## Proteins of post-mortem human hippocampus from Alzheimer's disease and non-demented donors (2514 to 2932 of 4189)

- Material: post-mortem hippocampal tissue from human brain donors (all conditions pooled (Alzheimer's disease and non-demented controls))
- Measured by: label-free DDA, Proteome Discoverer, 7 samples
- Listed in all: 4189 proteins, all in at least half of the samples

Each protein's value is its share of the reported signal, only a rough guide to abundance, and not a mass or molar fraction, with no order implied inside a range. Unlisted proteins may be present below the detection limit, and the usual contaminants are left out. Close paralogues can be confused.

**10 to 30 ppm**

| gene | description |
| --- | --- |
| AARSD1 | Alanyl-tRNA editing protein Aarsd1 |
| ABCA2 | ATP-binding cassette sub-family A member 2 |
| ABRACL | Costars family protein ABRACL |
| ACADS | Short-chain specific acyl-CoA dehydrogenase, mitochondrial |
| ACIN1 | Apoptotic chromatin condensation inducer in the nucleus |
| ACSBG1 | Long-chain-fatty-acid--CoA ligase ACSBG1 |
| ACSF2 | Medium-chain acyl-CoA ligase ACSF2, mitochondrial |
| ACY1 | Aminoacylase-1 |
| AGAP1 | Arf-GAP with GTPase, ANK repeat and PH domain-containing protein 1 |
| AGFG2 | Arf-GAP domain and FG repeat-containing protein 2 |
| AKT1 | RAC-alpha serine/threonine-protein kinase |
| ANXA3 | Annexin A3 |
| AP1S1 | AP-1 complex subunit sigma-1A |
| AP3M1 | AP-3 complex subunit mu-1 |
| AP3S1 | AP-3 complex subunit sigma-1 |
| APBA2 | Amyloid-beta A4 precursor protein-binding family A member 2 |
| ARHGAP23 | Rho GTPase-activating protein 23 |
| ARHGEF6 | Rho guanine nucleotide exchange factor 6 |
| ARL8A | ADP-ribosylation factor-like protein 8A |
| ARMCX3 | Armadillo repeat-containing X-linked protein 3 |
| ARPC1B | Actin-related protein 2/3 complex subunit 1B |
| ASNS | Asparagine synthetase [glutamine-hydrolyzing] |
| ATXN2 | Ataxin-2 |
| BAD | Bcl2-associated agonist of cell death |
| BCAP29 | B-cell receptor-associated protein 29 |
| BMPR2 | Bone morphogenetic protein receptor type-2 |
| C4BPA | C4b-binding protein alpha chain |
| CAB39 | Calcium-binding protein 39 |
| CAB39L | Calcium-binding protein 39-like |
| CACNA1A | Voltage-dependent P/Q-type calcium channel subunit alpha-1A |
| CACNB4 | Voltage-dependent L-type calcium channel subunit beta-4 |
| CAD | Multifunctional protein CAD |
| CD55 | Complement decay-accelerating factor |
| CDH20 | Cadherin-20 |
| CDH4 | Cadherin-4 |
| CDKL5 | Cyclin-dependent kinase-like 5 |
| CHMP1B | Charged multivesicular body protein 1b |
| CIAPIN1 | Anamorsin |
| CLPTM1 | Putative lipid scramblase CLPTM1 |
| COL14A1 | Collagen alpha-1(XIV) chain |
| COQ6 | Ubiquinone biosynthesis monooxygenase COQ6, mitochondrial |
| CPEB4 | Cytoplasmic polyadenylation element-binding protein 4 |
| CPM | Carboxypeptidase M |
| CPQ | Carboxypeptidase Q |
| CPSF7 | Cleavage and polyadenylation specificity factor subunit 7 |
| CSNK1D | Casein kinase I isoform delta |
| DDOST | Dolichyl-diphosphooligosaccharide--protein glycosyltransferase 48 kDa subunit |
| DGKQ | Diacylglycerol kinase theta |
| DIS3L2 | DIS3-like exonuclease 2 |
| DMD | Dystrophin |
| DTX3 | Probable E3 ubiquitin-protein ligase DTX3 |
| EDIL3 | EGF-like repeat and discoidin I-like domain-containing protein 3 |
| EFTUD2 | 116 kDa U5 small nuclear ribonucleoprotein component |
| EIF2S2 | Eukaryotic translation initiation factor 2 subunit 2 |
| EIF3D | Eukaryotic translation initiation factor 3 subunit D |
| EIF3E | Eukaryotic translation initiation factor 3 subunit E |
| EIF3G | Eukaryotic translation initiation factor 3 subunit G |
| EIF4G3 | Eukaryotic translation initiation factor 4 gamma 3 |
| EIF6 | Eukaryotic translation initiation factor 6 |
| ELAVL4 | ELAV-like protein 4 |
| EMC1 | ER membrane protein complex subunit 1 |
| EPM2AIP1 | EPM2A-interacting protein 1 |
| EPS15 | Epidermal growth factor receptor substrate 15 |
| ERI3 | ERI1 exoribonuclease 3 |
| ETF1 | Eukaryotic peptide chain release factor subunit 1 |
| EVL | Ena/VASP-like protein |
| EXOC6B | Exocyst complex component 6B |
| EXOG | Nuclease EXOG, mitochondrial |
| F2 | Prothrombin |
| FAAH | Fatty-acid amide hydrolase 1 |
| FAM241B | Protein FAM241B |
| FBL | rRNA 2'-O-methyltransferase fibrillarin |
| FBXL18 | F-box/LRR-repeat protein 18 |
| FKBP15 | FK506-binding protein 15 |
| FMOD | Fibromodulin |
| GABRA1 | Gamma-aminobutyric acid receptor subunit alpha-1 |
| GABRG2 | Gamma-aminobutyric acid receptor subunit gamma-2 |
| GAMT | Guanidinoacetate N-methyltransferase |
| GBE1 | 1,4-alpha-glucan-branching enzyme |
| GFER | FAD-linked sulfhydryl oxidase ALR |
| GFM1 | Elongation factor G, mitochondrial |
| GGA3 | ADP-ribosylation factor-binding protein GGA3 |
| GLRX5 | Glutaredoxin-related protein 5, mitochondrial |
| GMPPA | Mannose-1-phosphate guanylyltransferase regulatory subunit alpha |
| GMPR | GMP reductase 1 |
| GORASP2 | Golgi reassembly-stacking protein 2 |
| GPNMB | Transmembrane glycoprotein NMB |
| GPSM1 | G-protein-signaling modulator 1 |
| GTF2I | General transcription factor II-I |
| HABP4 | Intracellular hyaluronan-binding protein 4 |
| HDDC3 | Guanosine-3',5'-bis(diphosphate) 3'-pyrophosphohydrolase MESH1 |
| HERC4 | Probable E3 ubiquitin-protein ligase HERC4 |
| HLA-C | HLA class I histocompatibility antigen, C alpha chain |
| HTRA1 | Serine protease HTRA1 |
| IBA57 | Iron-sulfur cluster assembly factor IBA57, mitochondrial |
| IGLON5 | IgLON family member 5 |
| IGSF1 | Immunoglobulin superfamily member 1 |
| IRS2 | Insulin receptor substrate 2 |
| ITGB2 | Integrin beta-2 |
| ITPA | Inosine triphosphate pyrophosphatase |
| ITSN2 | Intersectin-2 |
| KATNB1 | Katanin p80 WD40 repeat-containing subunit B1 |
| KIAA1191 | Putative monooxygenase p33MONOX |
| KIAA1671 | Uncharacterized protein KIAA1671 |
| KIF3A | Kinesin-like protein KIF3A |
| KNG1 | Kininogen-1 |
| KSR1 | Kinase suppressor of Ras 1 |
| KYAT1 | Kynurenine--oxoglutarate transaminase 1 |
| LAMTOR5 | Ragulator complex protein LAMTOR5 |
| LRSAM1 | E3 ubiquitin-protein ligase LRSAM1 |
| LSM7 | U6 snRNA-associated Sm-like protein LSm7 |
| LYSMD1 | LysM and putative peptidoglycan-binding domain-containing protein 1 |
| LYSMD2 | LysM and putative peptidoglycan-binding domain-containing protein 2 |
| M6PR | Cation-dependent mannose-6-phosphate receptor |
| MACROH2A2 | Core histone macro-H2A.2 |
| MAGED2 | Melanoma-associated antigen D2 |
| MAGI1 | Membrane-associated guanylate kinase, WW and PDZ domain-containing protein 1 |
| MAP7 | Ensconsin |
| MARCHF5 | E3 ubiquitin-protein ligase MARCHF5 |
| MARK3 | MAP/microtubule affinity-regulating kinase 3 |
| MARK4 | MAP/microtubule affinity-regulating kinase 4 |
| MAST1 | Microtubule-associated serine/threonine-protein kinase 1 |
| MCRIP1 | Mapk-regulated corepressor-interacting protein 1 |
| MCU | Calcium uniporter protein, mitochondrial |
| MESD | LRP chaperone MESD |
| MFSD4A | Major facilitator superfamily domain-containing protein 4A |
| MOGS | Mannosyl-oligosaccharide glucosidase |
| MT-CO1 | Cytochrome c oxidase subunit 1 |
| MT-ND5 | NADH-ubiquinone oxidoreductase chain 5 |
| MVD | Diphosphomevalonate decarboxylase |
| MYG1 | MYG1 exonuclease |
| NAPEPLD | N-acyl-phosphatidylethanolamine-hydrolyzing phospholipase D |
| NCK2 | Cytoplasmic protein NCK2 |
| NDEL1 | Nuclear distribution protein nudE-like 1 |
| NME3 | Nucleoside diphosphate kinase 3 |
| NOMO2 | BOS complex subunit NOMO2 |
| NRBP1 | Nuclear receptor-binding protein |
| NTPCR | Cancer-related nucleoside-triphosphatase |
| NUDT9 | ADP-ribose pyrophosphatase, mitochondrial |
| OCIAD2 | OCIA domain-containing protein 2 |
| OGFR | Opioid growth factor receptor |
| OPLAH | 5-oxoprolinase |
| ORM2 | Alpha-1-acid glycoprotein 2 |
| OXSR1 | Serine/threonine-protein kinase OSR1 |
| PACS2 | Phosphofurin acidic cluster sorting protein 2 |
| PAM | Peptidyl-glycine alpha-amidating monooxygenase |
| PATJ | InaD-like protein |
| PCK2 | Phosphoenolpyruvate carboxykinase [GTP], mitochondrial |
| PCNP | PEST proteolytic signal-containing nuclear protein |
| PCSK2 | Neuroendocrine convertase 2 |
| PDCD10 | Programmed cell death protein 10 |
| PDE1C | Dual specificity calcium/calmodulin-dependent 3',5'-cyclic nucleotide phosphodiesterase 1C |
| PIR | Pirin |
| PLA2G6 | 85/88 kDa calcium-independent phospholipase A2 |
| PLAA | Phospholipase A-2-activating protein |
| PLGRKT | Plasminogen receptor (KT) |
| PMM1 | Phosphomannomutase 1 |
| PNP | Purine nucleoside phosphorylase |
| PNPLA6 | Patatin-like phospholipase domain-containing protein 6 |
| PPIL3 | Peptidyl-prolyl cis-trans isomerase-like 3 |
| PPP1CC | Serine/threonine-protein phosphatase PP1-gamma catalytic subunit |
| PPP1R3F | Protein phosphatase 1 regulatory subunit 3F |
| PPP1R9A | Neurabin-1 |
| PRRC2C | Protein PRRC2C |
| PSME2 | Proteasome activator complex subunit 2 |
| PTBP1 | Polypyrimidine tract-binding protein 1 |
| PUF60 | Poly(U)-binding-splicing factor PUF60 |
| PYM1 | Partner of Y14 and mago |
| RAB3B | Ras-related protein Rab-3B |
| RAC3 | Ras-related C3 botulinum toxin substrate 3 |
| RALGAPB | Ral GTPase-activating protein subunit beta |
| RALY | RNA-binding protein Raly |
| RAPGEF4 | Rap guanine nucleotide exchange factor 4 |
| RBSN | Rabenosyn-5 |
| RCAN1 | Calcipressin-1 |
| REEP1 | Receptor expression-enhancing protein 1 |
| RGN | Regucalcin |
| RGS6 | Regulator of G-protein signaling 6 |
| RPS29 | Small ribosomal subunit protein uS14 |
| RTN4R | Reticulon-4 receptor |
| SAA1 | Serum amyloid A-1 protein |
| SART3 | Spliceosome associated factor 3, U4/U6 recycling protein |
| SCN3B | Sodium channel regulatory subunit beta-3 |
| SDSL | Serine dehydratase-like |
| SERPINC1 | Antithrombin-III |
| SERPINF1 | Pigment epithelium-derived factor |
| SEZ6L2 | Seizure 6-like protein 2 |
| SGSM1 | Small G protein signaling modulator 1 |
| SH3BGRL2 | SH3 domain-binding glutamic acid-rich-like protein 2 |
| SH3PXD2A | SH3 and PX domain-containing protein 2A |
| SHISA6 | Protein shisa-6 |
| SIRT3 | NAD-dependent protein deacetylase sirtuin-3, mitochondrial |
| SLC24A2 | Sodium/potassium/calcium exchanger 2 |
| SLC25A13 | Electrogenic aspartate/glutamate antiporter SLC25A13, mitochondrial |
| SLC25A24 | Mitochondrial adenyl nucleotide antiporter SLC25A24 |
| SLC27A1 | Long-chain fatty acid transport protein 1 |
| SLC30A9 | Proton-coupled zinc antiporter SLC30A9, mitochondrial |
| SLC7A8 | Large neutral amino acids transporter small subunit 2 |
| SLC9A6 | Sodium/hydrogen exchanger 6 |
| SMAD3 | Mothers against decapentaplegic homolog 3 |
| SMAP | Small acidic protein |
| SNRPD3 | Small nuclear ribonucleoprotein Sm D3 |
| SNX9 | Sorting nexin-9 |
| SORL1 | Sortilin-related receptor |
| SPG7 | Mitochondrial inner membrane m-AAA protease component paraplegin |
| SPHKAP | A-kinase anchor protein SPHKAP |
| STAT3 | Signal transducer and activator of transcription 3 |
| STX6 | Syntaxin-6 |
| SUOX | Sulfite oxidase, mitochondrial |
| SYAP1 | Synapse-associated protein 1 |
| SYPL1 | Synaptophysin-like protein 1 |
| SYT5 | Synaptotagmin-5 |
| TAPBP | Tapasin |
| TBC1D15 | TBC1 domain family member 15 |
| TBCE | Tubulin-specific chaperone E |
| TBCK | TBC domain-containing protein kinase-like protein |
| TIGAR | Fructose-2,6-bisphosphatase TIGAR |
| TIMM13 | Mitochondrial import inner membrane translocase subunit Tim13 |
| TMED7 | Transmembrane emp24 domain-containing protein 7 |
| TMEM11 | Transmembrane protein 11, mitochondrial |
| TMOD3 | Tropomodulin-3 |
| TPD52L1 | Tumor protein D53 |
| TRAPPC6B | Trafficking protein particle complex subunit 6B |
| TRIM36 | E3 ubiquitin-protein ligase TRIM36 |
| TTC9C | Tetratricopeptide repeat protein 9C |
| UBE2Z | Ubiquitin-conjugating enzyme E2 Z |
| UBXN4 | UBX domain-containing protein 4 |
| USP8 | Ubiquitin carboxyl-terminal hydrolase 8 |
| VAMP3 | Vesicle-associated membrane protein 3 |
| VPS16 | Vacuolar protein sorting-associated protein 16 homolog |
| VPS28 | Vacuolar protein sorting-associated protein 28 homolog |
| VWF | von Willebrand factor |
| WASF2 | Actin-binding protein WASF2 |
| ZC3HAV1 | Zinc finger CCCH-type antiviral protein 1 |
| ZFR | Zinc finger RNA-binding protein |

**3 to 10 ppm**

| gene | protein name |
| --- | --- |
| ABHD6 | Monoacylglycerol lipase ABHD6 |
| ABRAXAS2 | BRISC complex subunit Abraxas 2 |
| ACBD5 | Acyl-CoA-binding domain-containing protein 5 |
| ACOT8 | Acyl-coenzyme A thioesterase 8 |
| ACSF3 | Malonate--CoA ligase ACSF3, mitochondrial |
| ACTL6B | Actin-like protein 6B |
| ADGRB2 | Adhesion G protein-coupled receptor B2 |
| ADHFE1 | Hydroxyacid-oxoacid transhydrogenase, mitochondrial |
| ADK | Adenosine kinase |
| ALDH16A1 | Aldehyde dehydrogenase family 16 member A1 |
| ANP32E | Acidic leucine-rich nuclear phosphoprotein 32 family member E |
| ARFIP1 | Arfaptin-1 |
| ARHGAP32 | Rho GTPase-activating protein 32 |
| ATG9A | Autophagy-related protein 9A |
| ATL3 | Atlastin-3 |
| ATP2C1 | Calcium-transporting ATPase type 2C member 1 |
| B2M | Beta-2-microglobulin |
| BAG5 | BAG family molecular chaperone regulator 5 |
| BAX | Apoptosis regulator BAX |
| BBOX1 | Gamma-butyrobetaine dioxygenase |
| BRCC3 | Lys-63-specific deubiquitinase BRCC36 |
| C11orf68 | UPF0696 protein C11orf68 |
| CACNG3 | Voltage-dependent calcium channel gamma-3 subunit |
| CBR4 | 3-oxoacyl-[acyl-carrier-protein] reductase |
| CETN2 | Centrin-2 |
| CHMP1A | Charged multivesicular body protein 1a |
| CMBL | Carboxymethylenebutenolidase homolog |
| CMC4 | Cx9C motif-containing protein 4 |
| CMPK2 | UMP-CMP kinase 2, mitochondrial |
| COL21A1 | Collagen alpha-1(XXI) chain |
| COPZ1 | Coatomer subunit zeta-1 |
| CRBN | Protein cereblon |
| CRP | C-reactive protein |
| CRYZL1 | Quinone oxidoreductase-like protein 1 |
| CSK | Tyrosine-protein kinase CSK |
| CYB5A | Cytochrome b5 |
| DAB2IP | Disabled homolog 2-interacting protein |
| DDHD2 | Triacylglycerol hydrolase DDHD2 |
| DEK | Protein DEK |
| DHX30 | ATP-dependent RNA helicase DHX30 |
| DIABLO | Diablo IAP-binding mitochondrial protein |
| DMAC2L | ATP synthase subunit s, mitochondrial |
| DNAJC7 | DnaJ homolog subfamily C member 7 |
| DOCK3 | Dedicator of cytokinesis protein 3 |
| ECHDC1 | Ethylmalonyl-CoA decarboxylase |
| EHD4 | EH domain-containing protein 4 |
| EIF2A | Eukaryotic translation initiation factor 2A |
| EIF2B4 | Translation initiation factor eIF2B subunit delta |
| EIF3K | Eukaryotic translation initiation factor 3 subunit K |
| ELAVL3 | ELAV-like protein 3 |
| FHIP2A | FHF complex subunit HOOK interacting protein 2A |
| FNBP1 | Formin-binding protein 1 |
| GAB1 | GRB2-associated-binding protein 1 |
| GABRA5 | Gamma-aminobutyric acid receptor subunit alpha-5 |
| GAN | Gigaxonin |
| GCA | Grancalcin |
| GDPD1 | Lysophospholipase D GDPD1 |
| GFRA2 | GDNF family receptor alpha-2 |
| GM2A | Ganglioside GM2 activator |
| GMDS | GDP-mannose 4,6 dehydratase |
| GPR37 | Prosaposin receptor GPR37 |
| GSTZ1 | Maleylacetoacetate isomerase |
| HCN2 | Potassium/sodium hyperpolarization-activated cyclic nucleotide-gated channel 2 |
| HEXB | Beta-hexosaminidase subunit beta |
| HS1BP3 | HCLS1-binding protein 3 |
| HTRA2 | Serine protease HTRA2, mitochondrial |
| IARS1 | Isoleucine--tRNA ligase, cytoplasmic |
| IGHA2 | Immunoglobulin heavy constant alpha 2 |
| ISCA1 | Iron-sulfur cluster assembly 1 homolog, mitochondrial |
| ITGA7 | Integrin alpha-7 |
| JPT2 | Jupiter microtubule associated homolog 2 |
| KATNAL1 | Katanin p60 ATPase-containing subunit A-like 1 |
| KCNA2 | Potassium voltage-gated channel subfamily A member 2 |
| KNDC1 | Kinase non-catalytic C-lobe domain-containing protein 1 |
| LCMT1 | Leucine carboxyl methyltransferase 1 |
| LGI3 | Leucine-rich repeat LGI family member 3 |
| LIMS1 | LIM and senescent cell antigen-like-containing domain protein 1 |
| LPCAT4 | Lysophospholipid acyltransferase LPCAT4 |
| LYPLA1 | Acyl-protein thioesterase 1 |
| LYRM9 | LYR motif-containing protein 9 |
| MAPK11 | Mitogen-activated protein kinase 11 |
| MBNL1 | Muscleblind-like protein 1 |
| MEGF10 | Multiple epidermal growth factor-like domains protein 10 |
| MMGT1 | ER membrane protein complex subunit 5 |
| MRPL15 | Large ribosomal subunit protein uL15m |
| MSRB2 | Methionine-R-sulfoxide reductase B2, mitochondrial |
| MT-ATP6 | ATP synthase F(0) complex subunit a |
| MT1G | Metallothionein-1G |
| MTM1 | Myotubularin |
| MTOR | Serine/threonine-protein kinase mTOR |
| MYO1C | Unconventional myosin-Ic |
| NAA15 | N-alpha-acetyltransferase 15, NatA auxiliary subunit |
| NRAS | GTPase NRas |
| NRP1 | Neuropilin-1 |
| NT5C | 5'(3')-deoxyribonucleotidase, cytosolic type |
| NT5C2 | Cytosolic purine 5'-nucleotidase |
| NUDT4 | Diphosphoinositol polyphosphate phosphohydrolase 2 |
| NUMB | Protein numb homolog |
| OGN | Mimecan |
| OTUD6B | Deubiquitinase OTUD6B |
| PACSIN3 | Protein kinase C and casein kinase substrate in neurons protein 3 |
| PCDH10 | Protocadherin-10 |
| PCNA | Proliferating cell nuclear antigen |
| PDYN | Proenkephalin-B |
| PI16 | Peptidase inhibitor 16 |
| PICK1 | PRKCA-binding protein |
| PIN4 | Peptidyl-prolyl cis-trans isomerase NIMA-interacting 4 |
| PITPNM3 | Membrane-associated phosphatidylinositol transfer protein 3 |
| PLEKHA2 | Pleckstrin homology domain-containing family A member 2 |
| PLEKHA5 | Pleckstrin homology domain-containing family A member 5 |
| PLEKHA6 | Pleckstrin homology domain-containing family A member 6 |
| PLG | Plasminogen |
| PLSCR3 | Phospholipid scramblase 3 |
| PNMA8B | Paraneoplastic antigen-like protein 8B |
| PPP2CA | Serine/threonine-protein phosphatase 2A catalytic subunit alpha isoform |
| PREB | Guanine nucleotide-exchange factor SEC12 |
| PREX1 | Phosphatidylinositol 3,4,5-trisphosphate-dependent Rac exchanger 1 protein |
| PSD2 | PH and SEC7 domain-containing protein 2 |
| PSPH | Phosphoserine phosphatase |
| PTDSS2 | Phosphatidylserine synthase 2 |
| PTN | Pleiotrophin |
| PTPN9 | Tyrosine-protein phosphatase non-receptor type 9 |
| PTPRE | Receptor-type tyrosine-protein phosphatase epsilon |
| PTPRF | Receptor-type tyrosine-protein phosphatase F |
| PTRHD1 | Putative peptidyl-tRNA hydrolase PTRHD1 |
| PUDP | Pseudouridine-5'-phosphatase |
| RAB23 | Ras-related protein Rab-23 |
| RAD23A | UV excision repair protein RAD23 homolog A |
| RANBP6 | Ran-binding protein 6 |
| RBM4 | RNA-binding protein 4 |
| RBM8A | RNA-binding protein 8A |
| RGS7BP | Regulator of G-protein signaling 7-binding protein |
| RPL36AL | Ribosomal protein eL42-like |
| RPS23 | Small ribosomal subunit protein uS12 |
| RRAGA | Ras-related GTP-binding protein A |
| RSU1 | Ras suppressor protein 1 |
| S100A4 | Protein S100-A4 |
| SCO1 | Protein SCO1 homolog, mitochondrial |
| SDHC | Succinate dehydrogenase cytochrome b560 subunit, mitochondrial |
| SF3A3 | Splicing factor 3A subunit 3 |
| SHPK | Sedoheptulokinase |
| SIK3 | Serine/threonine-protein kinase SIK3 |
| SKIC2 | Superkiller complex protein 2 |
| SKIC3 | Superkiller complex protein 3 |
| SLC25A23 | Mitochondrial adenyl nucleotide antiporter SLC25A23 |
| SMPD1 | Sphingomyelin phosphodiesterase |
| SNRNP200 | U5 small nuclear ribonucleoprotein 200 kDa helicase |
| SNRPD2 | Small nuclear ribonucleoprotein Sm D2 |
| SPATA20 | Spermatogenesis-associated protein 20 |
| SPIRE1 | Protein spire homolog 1 |
| STAM2 | Signal transducing adapter molecule 2 |
| STK38L | Serine/threonine-protein kinase 38-like |
| STMN2 | Stathmin-2 |
| STMN3 | Stathmin-3 |
| STRIP1 | Striatin-interacting protein 1 |
| SYNPO2 | Synaptopodin-2 |
| SYNRG | Synergin gamma |
| SYT11 | Synaptotagmin-11 |
| SYT3 | Synaptotagmin-3 |
| SZRD1 | SUZ RNA-binding domain-containing |
| TCEAL3 | Transcription elongation factor A protein-like 3 |
| TCF25 | Ribosome quality control complex subunit TCF25 |
| THNSL1 | Threonine synthase-like 1 |
| THYN1 | Thymocyte nuclear protein 1 |
| TMCC2 | Transmembrane and coiled-coil domains protein 2 |
| TMED4 | Transmembrane emp24 domain-containing protein 4 |
| TMEM43 | Transmembrane protein 43 |
| TOMM40L | Mitochondrial import receptor subunit TOM40B |
| TRNT1 | CCA tRNA nucleotidyltransferase 1, mitochondrial |
| TSNAX | Translin-associated protein X |
| TUBG1 | Tubulin gamma-1 chain |
| TXNDC17 | Thioredoxin domain-containing protein 17 |
| UBA2 | SUMO-activating enzyme subunit 2 |
| UBE3C | Ubiquitin-protein ligase E3C |
| UCHL3 | Ubiquitin carboxyl-terminal hydrolase isozyme L3 |
| VPS18 | Vacuolar protein sorting-associated protein 18 homolog |
| VPS33B | Vacuolar protein sorting-associated protein 33B |
| VPS35L | VPS35 endosomal protein-sorting factor-like |
| WASH2P | WAS protein family homolog 2 |
| WASHC5 | WASH complex subunit 5 |
| WDR54 | WD repeat-containing protein 54 |
| WDR77 | Methylosome protein WDR77 |
| YLPM1 | YLP motif-containing protein 1 |
| ZFYVE21 | Zinc finger FYVE domain-containing protein 21 |